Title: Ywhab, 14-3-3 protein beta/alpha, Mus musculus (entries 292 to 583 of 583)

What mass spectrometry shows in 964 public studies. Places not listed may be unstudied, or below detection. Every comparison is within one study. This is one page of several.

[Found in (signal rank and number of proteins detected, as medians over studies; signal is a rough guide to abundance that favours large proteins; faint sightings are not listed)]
• ear dermis; no. 450 of 2000 (1 study)
• lung endothelial cells; no. 310 of 900 (1 study)
• cerebral microvessels; no. 500 of 2300 (1 study)
• soleus muscle; no. 620 of 3500 (8 studies, middle half 520 to 720)
• bone marrow pro/pre-B cells; no. 680 of 4200 (1 study)
• PMJ2-R cells; no. 200 of 370 (1 study)
• blood basophils; no. 640 of 3700 (1 study)
• fibroblasts; no. 870 of 6400 (2 studies, 320 to 1400)
• back skin dermis; no. 470 of 1900 (1 study)
• skeletal muscle; no. 630 of 3300 (15 studies, middle half 340 to 1100)
• muscle satellite cells; no. 570 of 2700 (1 study)
• pulmonary artery smooth muscle cells; no. 520 of 2200 (1 study)
• amniotic fluid; no. 260 of 530 (1 study)
• prefrontal cortex; no. 830 of 5600 (4 studies, 320 to 1200)
• forebrain; no. 760 of 4700 (2 studies, 80 to 1400)
• spinal cord stem cell cultures; no. 790 of 4900 (1 study)
• skeletal muscle endothelial cells; no. 320 of 810 (1 study)
• gastruloids; no. 830 of 5000 (1 study)
• heart; no. 680 of 3400 (34 studies, middle half 510 to 820)
• preosteoclasts; no. 870 of 5600 (1 study)
• heart left ventricle; no. 630 of 2900 (7 studies, 420 to 2000)
• liver; no. 800 of 4600 (92 studies, middle half 580 to 1200)
• mIMCD-3 cells; no. 860 of 5100 (2 studies, 370 to 1300)
• lung fibroblasts; no. 1000 of 7100 (1 study)
• E0771 cells; no. 970 of 6000 (1 study)
• hepatocytes; no. 780 of 3900 (5 studies, 350 to 980)
• small intestine epithelium; no. 840 of 4200 (2 studies, 700 to 980)
• ileum; no. 520 of 1600 (3 studies, 200 to 690)
• pancreatic beta cells; no. 680 of 2700 (2 studies, 290 to 1100)
• triceps brachii muscle; no. 580 of 2000 (1 study)
• cerebrospinal fluid; no. 440 of 1100 (7 studies, 310 to 790)
• sperm; no. 860 of 4200 (3 studies, 740 to 1300)
• round spermatids; no. 1000 of 6100 (2 studies, 850 to 1200)
• pancreatic ductal adenocarcinoma xenograft (Homo sapiens with Mus musculus); no. 720 of 2800 (1 study)
• tendon; no. 740 of 3000 (2 studies, 690 to 800)
• lens; no. 760 of 3100 (2 studies, 510 to 1000)
• alveolar type 2 cells; no. 840 of 3700 (1 study)
• Hoxb8-FL cells; no. 720 of 2600 (1 study)
• lens fiber cells; no. 680 of 2300 (1 study)
• ML-1 cells; no. 1200 of 7000 (1 study)
• gastrocnemius muscle; no. 800 of 3100 (6 studies, 330 to 1100)
• extensor digitorum longus muscle; no. 840 of 3400 (2 studies, 750 to 930)
• gastric epithelial cells; no. 980 of 4400 (1 study)
• cecal contents (microbial community with Mus musculus); no. 630 of 1800 (1 study)
• tibialis anterior muscle; no. 670 of 1900 (4 studies, 360 to 1000)
• muscle; no. 900 of 3500 (1 study)
• skeletal muscle fibers; no. 660 of 1800 (1 study)
• blood plasma; no. 550 of 1300 (4 studies, 300 to 980)
• diaphragm; no. 1300 of 6100 (1 study)
• B cells; no. 1300 of 6000 (3 studies, 530 to 1600)
• hippocampal graft (Homo sapiens with Mus musculus); no. 1500 of 7600 (1 study)
• Th2 cells; no. 1500 of 7200 (2 studies, 190 to 2800)
• type II pneumocytes; no. 710 of 1600 (1 study)
• quadriceps muscle; no. 990 of 3100 (3 studies, 880 to 1100)
• B16-F10 cells; no. 1600 of 7400 (1 study)
• heart endothelial cells; no. 550 of 820 (1 study)
• Y1 cells; no. 1100 of 3400 (1 study)
• B16 cells; no. 1500 of 5600 (1 study)
• urine; no. 720 of 1300 (2 studies, 400 to 1000)
• spinal cord neural stem cells; no. 1500 of 5400 (1 study)
• cortical astrocytes; no. 1300 of 3900 (2 studies, 170 to 2500)
• colon epithelial cells; no. 1500 of 4700 (5 studies, 180 to 1900)
• flexor digitorum brevis muscle; no. 860 of 1700 (1 study)
• muscle-tendon junction; no. 1300 of 3400 (1 study)
• cardiomyocytes; no. 960 of 1800 (3 studies, 570 to 1700)
• intestinal crypts; no. 1400 of 3800 (2 studies, 1200 to 1600)
• aortic root; no. 1200 of 2400 (1 study)
• LLC cells; no. 1900 of 5500 (1 study)
• colon epithelium (Mus musculus with Citrobacter rodentium); no. 2000 of 6300 (1 study)
• lineage-negative bone marrow cells; no. 1700 of 4000 (1 study)
• liver sinusoidal endothelial cells; no. 2300 of 6500 (1 study)
• NSC-34 cells; no. 2400 of 6300 (1 study)
• mammary xenograft tumor (Homo sapiens with Mus musculus); no. 2900 of 8100 (1 study)
• N9 microglia; no. 3200 of 6300 (1 study)
• activated CD4+ T cells; no. 3200 of 4800 (1 study)

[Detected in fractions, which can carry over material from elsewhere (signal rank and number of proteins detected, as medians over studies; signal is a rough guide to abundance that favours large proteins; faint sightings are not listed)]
• cortical neuron neurites, neurites; no. 22 of 4500 (1 study)
• cortical neuron soma, soma; no. 31 of 5800 (1 study)
• bone marrow, cytoplasm; no. 53 of 7300 (1 study)
• hippocampus, cytosol; no. 61 of 7800 (1 study)
• hippocampus, soluble fraction; no. 27 of 1500 (1 study)
• cerebral cortex, cytosol; no. 80 of 8200 (1 study)
• striatum, synaptosomes; no. 76 of 4300 (2 studies, 38 to 110)
• gonadal white adipocytes, culture medium; no. 100 of 6900 (1 study)
• cortical cultures, culture medium (Mus musculus with Human alphaherpesvirus 1); no. 62 of 2600 (1 study)
• inferior colliculus, synaptosome-enriched P2 fraction; no. 90 of 4700 (1 study)
• cortical cultures, culture medium; no. 79 of 2500 (1 study)
• iKras PDAC cells, OOPS organic phase; no. 92 of 2600 (1 study)
• E0771 LM2 cells, plasma membrane; no. 110 of 3300 (1 study)
• cultured cancer cell lines, extracellular vesicles; no. 71 of 1400 (1 study)
• MC38 cells, culture medium; no. 86 of 1800 (1 study)
• brain microvessels, microvascular fragments; no. 200 of 9100 (1 study)
• astrocytes, culture medium; no. 130 of 3400 (1 study)
• cytotoxic T cells, culture medium; no. 72 of 1000 (1 study)
• embryonic fibroblasts, cytoplasm; no. 100 of 2000 (1 study)
• bone marrow neutrophils, neutrophil extracellular traps; no. 160 of 4600 (1 study)
• synaptosomes; no. 120 of 2300 (2 studies, 83 to 160)
• MH-S cells, extracellular vesicles; no. 170 of 4300 (1 study)
• TKE2 cells, extracellular vesicles; no. 90 of 1200 (1 study)
• embryonic fibroblasts, culture medium; no. 130 of 2200 (2 studies, 98 to 150)
• cytotoxic T cells, extracellular vesicles; no. 110 of 1500 (1 study)
• pancreatic cancer cells, culture medium; no. 150 of 2800 (1 study)
• hippocampus, synaptosomes; no. 180 of 3900 (6 studies, 36 to 680)
• striatum, crude synaptosomes; no. 83 of 830 (1 study)
• bone marrow neutrophils, neutrophil extracellular traps (Mus musculus with SFTS virus); no. 190 of 4200 (1 study)
• 67NR cells, extracellular vesicles; no. 68 of 510 (1 study)
• bone marrow, membranes; no. 280 of 8500 (1 study)
• brain, synaptosomes; no. 130 of 1800 (1 study)
• C2C12 cells, cytoplasm; no. 260 of 6900 (1 study)
• mast cell intracellular traps, secretome; no. 68 of 440 (1 study)
• K7M2 cells, extracellular vesicles; no. 88 of 700 (1 study)
• GT1-7 cells, light organelle pellet; no. 200 of 3500 (1 study)
• MIN6 cells, culture medium; no. 110 of 1100 (1 study)
• frontal cortex, synaptosomes; no. 190 of 3000 (1 study)
• lung, nuclear extract; no. 320 of 7400 (1 study)
• mesothelial cells, cytosol; no. 240 of 4200 (1 study)
• brain endothelial cells, culture medium; no. 170 of 2000 (1 study)
• stem cells, chromatin; no. 250 of 4300 (1 study)
• T-cell blasts, T-cell immunological synaptosomes; no. 220 of 3300 (1 study)
• cerebral cortex, synaptosomes; no. 310 of 6400 (2 studies, 150 to 470)
• hippocampus, P2 membrane fraction; no. 210 of 2900 (1 study)
• mast cells, secretome; no. 71 of 340 (1 study)
• small intestinal epithelial cells, cytosol; no. 280 of 4900 (1 study)
• cortical neurons, axons; no. 130 of 1100 (1 study)
• brain, amyloid plaques; no. 98 of 610 (1 study)
• bone marrow-derived macrophages, culture medium; no. 140 of 1200 (1 study)
• B16-F10 cells, extracellular vesicles; no. 160 of 1400 (2 studies, 100 to 210)
• bone marrow-derived macrophages, extracellular vesicles; no. 120 of 830 (1 study)
• embryonic fibroblasts, membranes; no. 270 of 3700 (1 study)
• Renca cells, extracellular vesicles; no. 130 of 840 (1 study)
• brain, mitochondria; no. 220 of 2400 (3 studies, 170 to 240)
• hippocampus, FACS-sorted mossy fiber synaptosomes; no. 230 of 2400 (1 study)
• cerebellum, synaptic membranes; no. 260 of 3000 (1 study)
• mouse embryonic fibroblasts, extracellular vesicles; no. 96 of 380 (1 study)
• Tm1 cells, culture medium; no. 150 of 940 (1 study)
• striatum synaptosomes, synaptosomes; no. 250 of 2500 (1 study)
• RAW264.7 cells, extracellular vesicles; no. 150 of 930 (1 study)
• 9091 pancreatic cancer cells, culture medium; no. 260 of 2700 (1 study)
• lung, soluble fraction; no. 220 of 1900 (1 study)
• Melan-a cells, culture medium; no. 150 of 850 (1 study)
• striatum, synaptic membranes; no. 270 of 2700 (2 studies, 130 to 410)
• hepatic stellate cells, cytosol; no. 300 of 3100 (1 study)
• dental epithelium, nucleus; no. 240 of 2000 (1 study)
• brain and spinal cord, myelin; no. 360 of 4400 (1 study)
• cancer-associated fibroblasts, culture medium; no. 320 of 3400 (1 study)
• Melan-A cells, extracellular vesicles; no. 160 of 830 (1 study)
• sciatic nerve, myelin; no. 180 of 1000 (1 study)
• B16-F1 cells, extracellular vesicles; no. 220 of 1500 (1 study)
• brain, synaptoneurosomes; no. 380 of 4300 (1 study)
• RAW264.7 cells, culture medium; no. 150 of 680 (1 study)
• B16-F1R2 cells, extracellular vesicles; no. 240 of 1500 (1 study)
• cerebellar neurons, axons; no. 220 of 1100 (1 study)
• lung, insoluble fraction; no. 290 of 2000 (1 study)
• prefrontal cortex, synaptic membranes; no. 360 of 3100 (1 study)
• brain, extracellular vesicles; no. 270 of 1700 (4 studies, 130 to 480)
• tail tendon, soluble fraction; no. 330 of 2600 (1 study)
• brain, peptide fraction (molecular weight cut-off filtrate); no. 170 of 680 (1 study)
• liver, post-nuclear supernatant; no. 410 of 3800 (1 study)
• dental epithelium, cytoplasm; no. 190 of 790 (1 study)
• pancreas, soluble fraction; no. 430 of 4000 (1 study)
• 8661 pancreatic cancer cells, culture medium; no. 360 of 2600 (1 study)
• T cells, extracellular vesicles; no. 180 of 620 (1 study)
• MC3T3-E1 osteoblasts, extracellular vesicles; no. 180 of 650 (1 study)
• liver, extracellular vesicles; no. 270 of 1400 (1 study)
• brain, nucleus; no. 410 of 3100 (1 study)
• embryonic stem cells, cytosol; no. 430 of 3300 (1 study)
• bone marrow c-Kit+ cells, culture medium; no. 240 of 1000 (1 study)
• T-cell blasts, exosomes; no. 420 of 3100 (1 study)
• brain, synaptic vesicles; no. 430 of 3100 (1 study)
• hippocampus, synaptic membranes; no. 420 of 2900 (1 study)
• tail tendon, high salt/SDS extract; no. 270 of 1100 (1 study)
• hepatocytes, culture medium; no. 290 of 1400 (1 study)
• 3T3-J2 fibroblasts, culture medium; no. 260 of 1100 (1 study)
• kidney, nuclear extract; no. 720 of 7200 (1 study)
• cerebral cortex, synaptic fraction; no. 350 of 1700 (1 study)
• dermal microvascular endothelial cells, extracellular vesicles; no. 530 of 3300 (1 study)
• liver, cytoplasm; no. 770 of 6600 (1 study)
• embryonic stem cells, nucleus; no. 710 of 5400 (2 studies, 330 to 1100)
• Neuro-2a cells, soluble fraction; no. 340 of 1300 (1 study)
• retina, membranes; no. 500 of 2600 (2 studies, 310 to 680)
• GT1-7 cells, mitochondria; no. 580 of 3400 (1 study)
• 4T1 cells, extracellular vesicles; no. 330 of 1100 (1 study)
• brain, membranes; no. 610 of 3700 (4 studies, 91 to 1000)
• C2C12 myotubes, culture medium; no. 360 of 1200 (1 study)
• embryonic stem cells, mitotic chromosomes; no. 580 of 3100 (1 study)
• SCLC cells, extracellular vesicles; no. 510 of 2300 (1 study)
• cerebral cortex, synaptoneurosomes; no. 820 of 5500 (2 studies, 490 to 1100)
• epiblast stem cells, chromatin; no. 700 of 4000 (1 study)
• brain, myelin; no. 450 of 1600 (1 study)
• embryonic stem cells, chromatin; no. 1100 of 7900 (1 study)
• primary myoblasts, cytoplasm; no. 780 of 3800 (1 study)
• retina photoreceptor segments, photoreceptor segments; no. 700 of 3000 (1 study)
• liver, membranes; no. 790 of 3500 (1 study)
• early differentiated embryonic stem cells, chromatin; no. 870 of 4200 (1 study)
• liver, nucleus; no. 710 of 2800 (1 study)
• brain endothelial cells, extracellular vesicles; no. 960 of 4900 (1 study)
• retina outer nuclear layer, outer nuclear layer; no. 800 of 3200 (1 study)
• induced regulatory T cells, cell surface; no. 690 of 2400 (1 study)
• small intestinal epithelial cells, membranes; no. 1200 of 6400 (1 study)
• spinal cord, insoluble fraction; no. 910 of 3800 (1 study)
• heart, mitochondria; no. 830 of 3000 (1 study)
• RAW264.7 cells, phagosomes; no. 820 of 2800 (1 study)
• mesothelial cells, membranes; no. 1200 of 6000 (1 study)
• liver, nuclear extract; no. 1300 of 6500 (1 study)
• heart, membranes; no. 1200 of 4900 (1 study)
• heart left ventricle, soluble fraction; no. 1100 of 3800 (1 study)
• C2C12 cells, nucleus; no. 1400 of 5800 (1 study)

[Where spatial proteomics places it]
• cytoplasm; liver
• cytosol; RAW264.7 cells

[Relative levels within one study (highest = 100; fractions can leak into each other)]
• mesangial cells 100, glomerular endothelial cells 94, podocytes 49
• brain 100, liver 30, kidney 25
• thymus 100, spleen 73, lung 52, kidney 8
• morula 100, 4-cell embryo 97, late 2-cell embryo 88, late 1-cell embryo 84, down to blastocyst 34
• brain nucleus 100, liver nucleus 38, brain pericentric heterochromatin 15, liver pericentric heterochromatin 4
• tendon 100, muscle-tendon junction 36, skeletal muscle 34
• brain 100, kidney 40, liver 34
• gonadal adipose tissue 100, subcutaneous white adipose tissue 87, brain 58, lung 31, down to skeletal muscle 13
• fractions of neural stem cells: cytosol 100, whole 51, nucleus 12

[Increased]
• B cells purified from lymph nodes of adult C57BL/6 mice | anti-CD40 (40 h) vs naive | 1.7× (n=3)
• crude mitochondrial fraction from brown adipose tissue of adult mice | cold (6 °C) for 3 days vs thermoneutrality (30 °C) | 1.8× (n=3)
• crude mitochondrial fraction from brown adipose tissue of adult mice | cold (6 °C) for 7 days vs thermoneutrality (30 °C) | 2.1× (n=3)
• neutrophils differentiated from mouse Hoxb8 cells for 4 days vs mouse Hoxb8 cell-derived progenitors, before differentiation | day 4 neutrophils vs day 0 progenitors, control cells | 2.1× (n=3)
• inguinal white adipose tissue of adult male C57BL/6J mice | high-fat diet-induced obesity vs chow-fed control | 1.8× (n=5)
• liver of LAP-tTA/tetO-MYC mice | MYC-driven hepatocellular carcinoma (MYC on) vs normal liver (MYC off) | 1.6× (n=9)
• liver of adult C57BL/6 mice | NRF1 knockout vs control | 1.7× (n=12)
• cytoplasmic fraction of livers from 3-month-old C57BL/6 mice | hepatocyte-specific Atg7 knockout vs control | 1.6×
• cultured primary mouse mast cells | IgE, IL-4 and IL-33 vs untreated | 1.7× (n=4)
• SILAC heavy-labelled mouse MIN6 insulinoma cells | lean-mouse adipocyte EVs (ultracentrifugation) vs vehicle | 1.6× (n=4)
• SILAC heavy-labelled mouse MIN6 insulinoma cells | obese-mouse adipocyte EVs (ultracentrifugation) vs vehicle | 1.7× (n=4)
• polysome fraction from neocortex of CD-1 mice | E17 vs E15.5 | 1.6× (n=3)
• oocytes isolated from mouse ovaries | postnatal day 5 vs day 2 | 2× (n=6)
• paw skin (dermis and epidermis) of C57BL/6J mice | 14-week-old vs 4-week-old females | 1.8× (n=4)
• right ventricle of mice | Pkp2 conditional knockout vs control | 1.8× (n=5)

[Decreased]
• conditioned medium of lethally irradiated mouse 3T3-J2 fibroblast feeder cells | low-quality vs standard-quality feeder layer, medium at 16 h | 2× (n=3)
• 3T3-L1 adipocytes differentiated in culture | Lactobacillus reuteri lysate vs untreated, day 8 of differentiation | 2.3× (n=4)
• primary B cells from mouse lymph nodes, activated in culture | LPS + IL-4 stimulation vs naive | 2.1× (n=3)
• blastocysts from C57BL/6J female x PWK/PhJ male mice, cultured in vitro from 8-cell embryos vs full-grown oocytes of C57BL/6J female mice | blastocyst vs full-grown oocyte | 2.1× (n=2)
• primary CD4+ T cells from mice transduced with an empty vector | CD3/CD28 activation for 48 h vs non-stimulated, empty vector | 1.7× (n=4)
• EpCAM+ colonic epithelial cells sorted from distal colon of C57BL/6 mice | wild-type C. rodentium-attached cells (6 dpi) vs uninfected | 2.4× (n=3)
• EpCAM+ colonic epithelial cells sorted from distal colon of C57BL/6 mice | CRM12 C. rodentium-attached cells (6 dpi) vs uninfected | 2.3× (n=3)
• EpCAM+ colonic epithelial cells sorted from distal colon of C57BL/6 mice | C. rodentium-attached vs non-attached cells, CRM12 infection at 6 dpi | 1.4× (n=3)
• mouse embryonic fibroblasts and early iPSC colonies during reprogramming with Yamanaka factors | CYLD-deficient vs wild-type, day 3 of reprogramming | 1.7× (n=3)
• mouse embryonic fibroblasts and early iPSC colonies during reprogramming with Yamanaka factors | CYLD-deficient vs wild-type, day 4 of reprogramming | 2.4× (n=3)
• conditioned Opti-MEM medium (secretome) of doxycycline-induced Cas9 mouse embryonic fibroblasts | Dmxl1 and Dmxl2 double knockout vs control sgRNA | 2× (n=5)
• epididymal visceral white adipose tissue of mice | 4 weeks high-fat diet then 4 weeks chow vs 8 weeks regular chow | 1.8× (n=5)
• medium conditioned for 24 h by gonadal white adipose tissue adipocytes from high-fat-diet-fed mice | medium from Atg7 knockout adipocytes vs medium from wild type adipocytes, both on high-fat diet | 1.5× (n=4)
• intestinal epithelial cells isolated from the colon of mice | wild-type Citrobacter rodentium infection vs uninfected | 1.8× (n=2)
• oocyte-like cells (mini-oocytes) induced in culture from mouse embryonic stem cells vs fully grown oocytes collected from ovaries of mice | 4F mini-oocytes (day 21) vs in vivo fully grown oocytes | 2.1× (n=3)
• naive CD4+ T cells purified from spleens of mice | 24 h activation with anti-CD3/CD28 vs resting, young mice | 1.6× (n=3)
• back skin of mice | old vs young | 2.5× (n=4)
• sorted male germ cells from mouse testis | zygotene vs leptotene spermatocytes | 1.5× (n=3)

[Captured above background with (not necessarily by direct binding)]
• anti-GFP pull-downs from mouse CAD cells | IRSp53-GFP pull-down vs GFP alone, both untreated | quantified only in IRSp53 untreated (n=5)
• anti-14-3-3θ pull-downs from cortex of 3-month-old mice vs rabbit IgG control pull-downs from cortex of 3-month-old mice | anti-14-3-3θ pull-down vs rabbit IgG pull-down in Cre control mice | 77× (n=12)
• affinity pull-downs from cultured mouse cells | wild-type bait pull-down vs control pull-down | 4.6× (n=3)
• affinity pull-downs from cultured mouse cells | TBK1 pull-down vs GFP alone | 2.3× (n=8)
• co-immunoprecipitates from cultured mouse hippocampal neurons (DIV 20) | alpha-adducin pull-down vs control IgG | quantified only in adducin bait (n=2)
• streptavidin pull-downs of biotin-tetrazine clicked proteins from mouse DC2.4 dendritic cells | 10 µM sterculic acid vs vehicle, no LPS | 2.7× (n=3)
• streptavidin pull-downs of biotin-tetrazine clicked proteins from mouse DC2.4 dendritic cells | 10 µM sterculic acid vs vehicle, both after 100 ng/mL LPS for 24 h | 3.1× (n=3)
• anti-GR ChIP pull-downs from mouse embryonic fibroblasts | anti-GR pull-down vs IgG pull-down, in wild-type cells | quantified only in wild-type GR (n=3)
• streptavidin pull-downs from medial forebrain bundle of adult mice with APEX2 expressed in dopaminergic neurons | APEX2 labeling vs APEX2-negative control | 3.8× (n=4)
• anti-GFP pull-downs from mouse MIN6 cells expressing GFP-liprin-α1 vs anti-GFP pull-downs from mouse MIN6 cells expressing GFP | GFP-liprin-α1 pull-down vs GFP alone, basal glucose | 38× (n=3)
• streptavidin pull-downs from mouse N2a cells stably expressing myc-APEX2-CCNF | APEX2-CCNF biotinylation with biotin-phenol vs without biotin-phenol | 2.6× (n=3)
• anti-FLAG pull-downs from conditionally immortalized mouse podocytes (hsMPs) expressing 3XFLAG-tagged protein | 3XFLAG-YAP pull-down vs 3XFLAG-Ruby pull-down | quantified only in YAP bait (n=5)
• anti-FLAG pull-downs from conditionally immortalized mouse podocytes (hsMPs) expressing 3XFLAG-tagged protein | 3XFLAG-TAZ pull-down vs 3XFLAG-Ruby pull-down | quantified only in TAZ bait (n=5)
• streptavidin pull-downs from prostate of mice | Avi-PLEKHS1 pull-down vs untagged control pull-down, Pten wild type | 5.7× (n=2)
• streptavidin pull-downs from prostate of mice | Avi-PLEKHS1 pull-down vs untagged control pull-down, Pten knockout | 20× (n=3)
• streptavidin pull-downs from striatum of adult mice with APEX2 expressed in dopaminergic neurons | APEX2 labeling vs APEX2-negative control | 8.7× (n=4)
• streptavidin pull-downs from ventral midbrain of adult mice with APEX2 expressed in dopaminergic neurons | APEX2 labeling vs APEX2-negative control | 11× (n=4)

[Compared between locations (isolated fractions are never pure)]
• Mus musculus 4T1 cells | big EVs vs small EVs | 2.3× higher (n=3)
• Mus musculus | brain capillary fraction vs whole brain lysate | 9.7× lower (n=4)
• Mus musculus | isolated brain endothelial cells vs full brain tissue | 2.8× lower (n=4)
• Mus musculus | GFP-positive interneurons vs GFP-negative cells, both sham | 1.9× lower (n=6)
• Mus musculus | kidney vs brain | 4× lower (n=2)
• Mus musculus | kidney vs brain | 2.6× lower (n=2)
• Mus musculus nuclear extract | kidney vs liver, ZT4 | 2.2× higher (n=3)
• Mus musculus nuclear extract | kidney vs liver, ZT7 | 2.3× higher (n=3)
• Mus musculus | liver vs brain | 3.4× lower (n=2)
• Mus musculus | liver vs brain | 3× lower (n=2)
• Mus musculus | lung vs kidney | 5.4× higher (n=3)
• Mus musculus nuclear extract | lung vs liver, ZT7 | 6.4× higher (n=3)
• Mus musculus nuclear extract | lung vs liver, ZT10 | 2.2× higher (n=3)
• mouse neural stem cells | nucleus vs whole cell input | 4.3× lower (n=4)
• mouse neural stem cells | nucleus vs cytosol | 8.3× lower (n=4)
• Mus musculus | sorted mast cells vs total peritoneal exudate cells | 2.4× higher (n=6)
• Mus musculus | podocytes vs endothelial cells | 1.9× lower (n=5)
• Mus musculus | epithelial cell-enriched fraction vs whole jejunum tissue | 2.3× lower (n=9)
• Mus musculus T-cell blasts | TIS vs parental cell lysate | 2.4× higher (n=3)
• Mus musculus T-cell blasts | exosomes vs parental cell lysate | 1.7× higher (n=3)
• Mus musculus T-cell blasts | TIS vs parental cell lysate | 2.8× higher (n=3)
• Mus musculus T-cell blasts | exosomes vs parental cell lysate | 1.6× higher (n=3)
• soleus muscle of mice, dissected into parts | tendon vs central muscle | 2.8× higher (n=4)
• soleus muscle of mice, dissected into parts | tendon vs muscle-tendon junction | 2.6× higher (n=4)

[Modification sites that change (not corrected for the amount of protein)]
• S6 phosphorylation (Q9CQV8): mouse embryonic stem cells grown in SILAC medium | etoposide (0.5 µM, 4 h) vs untreated | 2× lower (n=2)